Title: Equus caballus ARPC1B – Actin related protein 2/3 complex subunit 1B

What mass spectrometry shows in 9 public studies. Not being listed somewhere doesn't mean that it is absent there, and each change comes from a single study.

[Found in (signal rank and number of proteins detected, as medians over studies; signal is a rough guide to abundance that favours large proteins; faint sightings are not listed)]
- common digital extensor tendon  #310 of 3800 (1 study)
- myofibroblasts  #290 of 3200 (1 study)
- superficial digital flexor tendon  #340 of 4600 (1 study)
- deep digital flexor tendon  #380 of 3900 (1 study)
- articular cartilage  #710 of 3000 (1 study)
- dental pulp  #470 of 880 (1 study)
- synovial fluid  #420 of 670 (1 study)
- left atrium  #1200 of 3100 (3 studies, 750 to 2200)
- right atrium  #1700 of 3900 (2 studies, 1100 to 2300)
- endometrium  #1400 of 2000 (1 study)
- right ventricle  #2300 of 4600 (1 study)
- left ventricle  #2100 of 3600 (2 studies, 1400 to 2700)